## Sorbitol dehydrogenase (LOC100283066) in Zea mays

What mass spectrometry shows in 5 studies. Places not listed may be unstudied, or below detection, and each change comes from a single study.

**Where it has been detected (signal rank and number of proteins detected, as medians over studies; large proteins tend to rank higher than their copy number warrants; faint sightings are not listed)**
• leaf [no. 440 of 1500 (2 studies, 300 to 580)]
• embryo [no. 480 of 1400 (1 study)]
• callus [no. 620 of 1400 (1 study)]
• root [no. 1200 of 3700 (2 studies, 870 to 1500)]

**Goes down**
• low nitrogen (10% N) vs high nitrogen (100% N), in leaves of popcorn inbred line P2 (high nitrogen use efficiency) at V6 stage: 2.5-fold (n=3)
• low nitrogen (10% N) vs high nitrogen (100% N), in roots of popcorn inbred line L80 (low nitrogen use efficiency) at V6 stage: quantified only in L80 high N (n=3)